HAVCR1 (Hepatitis A virus cellular receptor 1) in Homo sapiens

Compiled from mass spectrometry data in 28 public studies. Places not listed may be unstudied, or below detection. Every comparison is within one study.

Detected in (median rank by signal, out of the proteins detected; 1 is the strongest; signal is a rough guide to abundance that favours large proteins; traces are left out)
* proximal tubular epithelial cells	no. 1600 of 6400 (1 study)
* 3D intestinal model	no. 740 of 1100 (1 study)
* ovarian carcinoma	no. 1600 of 4400 (1 study)
* induced hepatocytes	no. 1900 of 5900 (1 study)
* A549 cells	no. 3300 of 7400 (9 studies, middle half 3000 to 4400)
* Huh7 cells	no. 4200 of 9800 (3 studies, 2700 to 5500)
* A549-ACE2 cells	no. 3300 of 6000 (2 studies, 2800 to 3800)
* A549-hACE2 cells	no. 3700 of 6700 (1 study)
* A549-ACE2 cells (Homo sapiens with Severe acute respiratory syndrome coronavirus 2)	no. 3600 of 6000 (2 studies, 3300 to 3800)
* A549-hACE2 cells (Homo sapiens with Severe acute respiratory syndrome coronavirus 2)	no. 3900 of 6700 (1 study)
* Caco-2 cells	no. 3500 of 5200 (1 study)
* Huh7 cells (Homo sapiens with MERS coronavirus)	no. 4200 of 6900 (1 study)
* A549-ACE2 cells (Homo sapiens with Severe acute respiratory syndrome-related coronavirus)	no. 3800 of 5700 (1 study)
* renal proximal tubular epithelial cells (Homo sapiens with BK polyomavirus)	no. 4700 of 7500 (1 study)
* renal proximal tubular epithelial cells	no. 5000 of 7500 (1 study)

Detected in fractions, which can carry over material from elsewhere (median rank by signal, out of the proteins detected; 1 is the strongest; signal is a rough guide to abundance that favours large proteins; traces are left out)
* A549 cells, early endosomes (Homo sapiens with Influenza A virus)	no. 460 of 7400 (1 study)
* A549 cells, late endosomes (Homo sapiens with Influenza A virus)	no. 580 of 7200 (1 study)
* Caco-2 cells, culture medium	no. 480 of 2000 (1 study)

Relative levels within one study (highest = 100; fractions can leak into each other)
* biliary tract cancer cell lines 100, kidney cancer cell lines 60, endometrium cancer cell lines 10, liver cancer cell lines 4, down to pleura cancer cell lines 1

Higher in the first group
* human HCC827 lung adenocarcinoma cells | gefitinib-resistant HCC827/GR vs parental HCC827 | 7.5-fold (n=3)
* human Huh7 hepatoma cells | 10 mM FAC vs untreated | 1.5-fold (n=4)
* human Huh7 hepatoma cells | 10 mM FAC with copper vs untreated | 1.8-fold (n=4)
* induced hepatocytes differentiated from human iPSCs in culture vs human induced pluripotent stem cells | induced hepatocytes vs iPSCs, both control | quantified only in iHep control (n=5)

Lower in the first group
* human A549 cells | PR8 wild-type influenza A virus infection vs mock | 2.6-fold (n=6)
* human A549 lung epithelial cells | A. baumannii outer membrane vesicles (100 μg/ml, 3 h) vs PBS | 1.5-fold (n=5)
* human A549-ACE2 cells | tubercidin vs DMSO, SARS-CoV-2 infected | 2.3-fold (n=4)
* human A549-ACE2 cells | SARS-CoV-2 infection (24 h) vs uninfected | 1.3-fold (n=2)
* human Caco-2 cells | TNFa-mix vs untreated | 2.1-fold (n=6)
* human Huh7 hepatoma cells | MERS-CoV infection (24 h) vs mock | 2.4-fold (n=3)
* human NCI-H1944 lung adenocarcinoma cells | IFN-γ (24 h) vs no IFN-γ, both with negative control siRNA | 1.4-fold (n=3)
* human NCI-H1944 lung adenocarcinoma cells | IFN-γ (48 h) vs no IFN-γ, both with negative control siRNA | 1.7-fold (n=3)
* human NCI-H1944 lung adenocarcinoma cells | IFN-γ (24 h) vs no IFN-γ, both with PTP4A1 siRNA | 1.4-fold (n=3)
* human NCI-H1944 lung adenocarcinoma cells | IFN-γ (48 h) vs no IFN-γ, both with PTP4A1 siRNA | 1.6-fold (n=3)

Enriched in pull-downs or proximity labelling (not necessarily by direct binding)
* anti-HA pull-downs from human A549 cells constitutively expressing HA-tagged proteins | HA-calnexin pull-down vs HA tag alone, mock-infected | quantified only in CNX mock (n=4)